Shisa7 Protein shisa-7, Mus musculus [Q8C3Q5]

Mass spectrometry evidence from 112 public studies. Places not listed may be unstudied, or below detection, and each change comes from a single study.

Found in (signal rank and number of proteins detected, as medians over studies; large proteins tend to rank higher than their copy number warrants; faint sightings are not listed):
* frontal cortex | rank 1400 of 5400 (2 studies, 1400 to 1500)
* cerebrospinal fluid | rank 860 of 1900 (3 studies, 560 to 1300)
* dentate gyrus | rank 1200 of 3800 (2 studies, 1000 to 1500)
* cerebral cortex | rank 1800 of 5000 (13 studies, middle half 1600 to 2400)
* hippocampus | rank 1700 of 4500 (31 studies, middle half 1400 to 1900)
* corpus callosum | rank 1900 of 5100 (2 studies, 1100 to 2600)
* striatum | rank 2000 of 5700 (7 studies, 810 to 3100)
* prefrontal cortex | rank 2200 of 5600 (4 studies, 1500 to 2700)
* brain | rank 2300 of 5800 (34 studies, middle half 1500 to 2700)
* olfactory bulb | rank 2200 of 5200 (2 studies, 1900 to 2500)
* cortex | rank 2300 of 5400 (2 studies, 1900 to 2600)
* cultured hippocampal neurons | rank 2500 of 4400 (1 study)
* hippocampal neurons | rank 3500 of 8000 (1 study)
* cortical neurons | rank 4500 of 8600 (1 study)
* hypothalamus | rank 4100 of 7100 (3 studies, 3100 to 4700)
* thalamus | rank 4700 of 8800 (1 study)
* primary neurons | rank 5100 of 9200 (1 study)
* kidney | rank 5700 of 11000 (1 study)
* hippocampal graft (Homo sapiens with Mus musculus) | rank 5200 of 7600 (1 study)

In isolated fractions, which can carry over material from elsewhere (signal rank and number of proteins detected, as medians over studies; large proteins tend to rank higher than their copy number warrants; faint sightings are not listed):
* prefrontal cortex, synaptic membranes | rank 290 of 3100 (1 study)
* hippocampus, synaptic membranes | rank 400 of 2900 (1 study)
* striatum, synaptic membranes | rank 600 of 3000 (1 study)
* hippocampus, synaptosomes | rank 1100 of 6600 (2 studies, 400 to 1700)
* brain, membranes | rank 980 of 4600 (1 study)
* cerebral cortex, synaptosomes | rank 1800 of 8100 (1 study)
* cerebral cortex, synaptoneurosomes | rank 1800 of 8600 (1 study)

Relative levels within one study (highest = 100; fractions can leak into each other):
* brain 100, liver 22, kidney 20
* brain 100, kidney 29, liver 29
* brain 100
* frontal cortex 100, hippocampus 99, septum 50, olfactory bulb 43, down to tectum 14

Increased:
* 4 weeks vs 1 week of age — brain of C57BL/6J mice — 2.4-fold (n=9)

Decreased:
* cyclopiazonic acid (36 h) vs untreated — cranial motor neurons induced from mouse embryonic stem cells — 1.5-fold (n=2)

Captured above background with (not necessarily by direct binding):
* PKA phospho-substrate antibody pull-down vs IgG control — anti-PKA phospho-substrate (RRXS/T) pull-downs from wild-type mouse brain — quantified only in PKA substrate IP (n=4)
* photosensitizer compound 2 vs control compound — cerebellum homogenates of 5-week-old mice — 5-fold (n=3)
* PSD95 turboID vs cytosolic turboID — streptavidin pull-downs of biotinylated proteins from mouse cortical neurons — 7.1-fold (n=2)
* PSD95 turboID vs no turboID — streptavidin pull-downs of biotinylated proteins from mouse cortical neurons — 5.6-fold (n=2)
* PSD95 BioID pull-down vs luciferase BioID control — BioID streptavidin pull-downs from cultured mouse cortical neurons — 2.7-fold (n=3)
* PSD95 intrabody-TurboID vs control TurboID, wild-type mice, 1 month — biotinylated proteins captured from hippocampal CA1 pyramidal neurons of mice — 12-fold (n=4)
* PSD95 intrabody-TurboID vs control TurboID, AppNL-G-F mice, 1 month — biotinylated proteins captured from hippocampal CA1 pyramidal neurons of mice — 8.1-fold (n=4)
* PSD95 intrabody-TurboID vs control TurboID, wild-type mice, 6 months — biotinylated proteins captured from hippocampal CA1 pyramidal neurons of mice — 8.4-fold (n=4)
* PSD95 intrabody-TurboID vs control TurboID, AppNL-G-F mice, 6 months — biotinylated proteins captured from hippocampal CA1 pyramidal neurons of mice — 7.7-fold (n=4); this study has 3 more such comparisons
* anti-IgLON5 antibody-induced IgLON5 cluster proximity labeling vs control IgG labeling — primary hippocampal neurons from wild-type neonatal mice cultured to DIV12, biotinylated by antibody-guided proximity labeling — 2.8-fold (n=4)
* PSD95-FLAG pull-down vs no-FLAG control — anti-FLAG pull-downs from hippocampus of P150 mice — quantified only in P150 hippocampus WT (n=3)
* PSD-targeted TurboID vs no TurboID — streptavidin pull-downs from somatosensory cortex of Tlx3-Cre mice (layer 5 IT neurons) — 13-fold (n=2)
* PSD-targeted TurboID vs cytoplasmic TurboID — streptavidin pull-downs from somatosensory cortex of Tlx3-Cre mice (layer 5 IT neurons) — 10-fold (n=3)
* PSD-targeted TurboID vs no TurboID — streptavidin pull-downs from somatosensory cortex of Sim1-Cre mice (layer 5 PT neurons) — 8.4-fold (n=2)
* PSD-targeted TurboID vs cytoplasmic TurboID — streptavidin pull-downs from somatosensory cortex of Sim1-Cre mice (layer 5 PT neurons) — 7.1-fold (n=3)

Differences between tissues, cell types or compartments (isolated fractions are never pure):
* isolated brain endothelial cells vs full brain tissue — Mus musculus — quantified only in Full brain (n=4)
* cerebellum vs frontal cortex — Mus musculus — 17-fold lower (n=8)
* kidney vs brain — Mus musculus — 5-fold lower (n=2)
* kidney vs brain — Mus musculus — 3.5-fold lower (n=2)
* liver vs brain — Mus musculus — 4.6-fold lower (n=2)
* liver vs brain — Mus musculus — 3.5-fold lower (n=2)

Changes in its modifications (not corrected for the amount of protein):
* S250 phosphorylation (Q8C3Q5): high KCl (56 mM, 5 min) vs low KCl (5.6 mM, 5 min) — cultured hippocampal neurons from mouse embryos (DIV21) — 1.6-fold lower (n=4)
* S260 phosphorylation (Q8C3Q5): pilocarpine-induced status epilepticus vs mock treatment, both 4 h after, diazepam given to both — hippocampus of adult male C57BL/6N mice — 1.4-fold lower (n=4)
* S287 phosphorylation (Q8C3Q5): pilocarpine-induced status epilepticus vs mock treatment, both 24 h after, diazepam given to both — hippocampus of adult male C57BL/6N mice — 1.3-fold lower (n=4)
* S405 phosphorylation (Q8C3Q5): high KCl (56 mM, 5 min) vs low KCl (5.6 mM, 5 min) — cultured hippocampal neurons from mouse embryos (DIV21) — 1.5-fold lower (n=4)